# Rattus norvegicus Psmf1 Proteasome inhibitor PI31 subunit

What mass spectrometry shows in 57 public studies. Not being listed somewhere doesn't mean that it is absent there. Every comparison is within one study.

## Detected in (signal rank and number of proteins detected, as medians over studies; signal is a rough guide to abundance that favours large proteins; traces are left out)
- spleen — #600 of 2600 (1 study)
- trigeminal ganglion — #1100 of 4800 (1 study)
- spermatids — #1100 of 4200 (1 study)
- spermatocytes — #1100 of 4300 (1 study)
- INS-1 cells — #1300 of 5000 (1 study)
- liver — #1100 of 3500 (10 studies, middle half 1000 to 1900)
- testis — #1000 of 3000 (4 studies, 890 to 1400)
- INS-1E cells — #1500 of 6300 (2 studies, 1400 to 1700)
- primitive heart tube — #1700 of 7100 (1 study)
- heart primordium — #1800 of 7200 (1 study)
- spinal cord — #1600 of 5500 (4 studies, 460 to 3000)
- PC12 cells — #1300 of 3700 (2 studies, 1000 to 1600)
- submandibular gland — #1500 of 4700 (1 study)
- kidney — #1700 of 5100 (5 studies, 1300 to 2500)
- frontal cortex — #1900 of 5800 (2 studies, 870 to 2900)
- lung — #1900 of 5100 (3 studies, 1100 to 2300)
- brain — #1500 of 2800 (5 studies, 800 to 2400)
- thymus — #1800 of 3800 (1 study)
- visual cortex — #1300 of 1900 (1 study)
- cerebellar white matter — #2000 of 4900 (1 study)
- primary hepatocytes — #1400 of 2200 (1 study)
- NR8383 cells — #2400 of 6000 (1 study)
- cerebellum molecular layer — #2200 of 5100 (1 study)
- skeletal muscle — #1700 of 2600 (2 studies, 1200 to 2200)
- lateral septum — #2100 of 3800 (1 study)
- kidney tubules — #2700 of 5900 (1 study)
- heart — #2400 of 4500 (6 studies, 1200 to 4500)
- cortical neurons — #2400 of 4700 (1 study)
- right atrium — #2700 of 5700 (1 study)
- hippocampus — #2700 of 5600 (5 studies, 2200 to 4100)
- cultured neuronal cells — #2900 of 6300 (1 study)
- left atrium — #2700 of 5600 (1 study)
- cardiomyocytes — #2700 of 5500 (1 study)
- left ventricle — #2700 of 5400 (1 study)
- bone marrow mesenchymal stromal cells — #3300 of 7300 (1 study)
- medial prefrontal cortex — #2600 of 4500 (1 study)
- RCS cells — #2300 of 3400 (1 study)
- right ventricle — #2800 of 5300 (1 study)
- astrocytes — #2400 of 3700 (1 study)
- medial amygdala — #2700 of 4500 (1 study)
- neurointermediate lobe of pituitary — #3500 of 6800 (1 study)
- glomerulus — #3500 of 6200 (1 study)
- Sertoli cells — #3000 of 4400 (1 study)

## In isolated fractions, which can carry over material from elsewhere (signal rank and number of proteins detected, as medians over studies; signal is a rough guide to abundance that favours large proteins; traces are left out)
- INS-1E cells, cytoplasm — #1100 of 6800 (1 study)

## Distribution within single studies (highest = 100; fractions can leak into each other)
- spleen 100, testis 70, liver 67, lung 44, down to skeletal muscle 28
- testis 100, lung 67, kidney 44, skeletal muscle 43
- fractions of INS-1E cells: cytoplasm 100, whole 49, nucleus 6, membranes 6

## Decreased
- angiotumoroids of primary rat breast tumor cells co-cultured with adipose-derived microvascular fragments in low-attachment culture vs spheroids of primary rat breast tumor cells grown in low-attachment culture; angiotumoroid (tumor cells plus microvascular fragments) vs tumor cell spheroid: 1.6× (n=4)

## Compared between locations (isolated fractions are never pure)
- Rattus norvegicus; brain vs liver: 1.7× higher (n=3)
- femoral bone tissue of rats; defect callus with scaffold vs contralateral bone, diabetic rats, 21 days: 1.6× lower (n=4)
- Rattus norvegicus INS-1E cells; cytoplasm vs total lysate: 1.6× higher (n=3)
- Rattus norvegicus INS-1E cells; membrane fraction vs total lysate: 9.8× lower (n=3)
- Rattus norvegicus INS-1E cells; nucleus vs total lysate: 8.4× lower (n=3)
- Rattus norvegicus; kidney vs liver: 1.9× lower (n=3)
- Rattus norvegicus; testis vs kidney: 2.3× higher (n=4)